== Isoform of I3M9Y0, Glyceraldehyde-3-phosphate dehydrogenase (Gapdh) in Ictidomys tridecemlineatus ==

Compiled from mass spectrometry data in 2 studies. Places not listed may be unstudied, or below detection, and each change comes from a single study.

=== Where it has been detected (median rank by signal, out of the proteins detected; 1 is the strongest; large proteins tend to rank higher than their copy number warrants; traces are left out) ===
* skeletal muscle fibers [#36 of 2600 (1 study)]

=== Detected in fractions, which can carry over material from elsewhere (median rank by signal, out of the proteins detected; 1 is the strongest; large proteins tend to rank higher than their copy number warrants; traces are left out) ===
* quadriceps muscle, organelle-enriched fraction [#9 of 78 (1 study)]

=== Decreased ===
* isolated skeletal muscle fibres of thirteen-lined ground squirrels | winter interbout arousal vs summer active | 1.4-fold (n=5)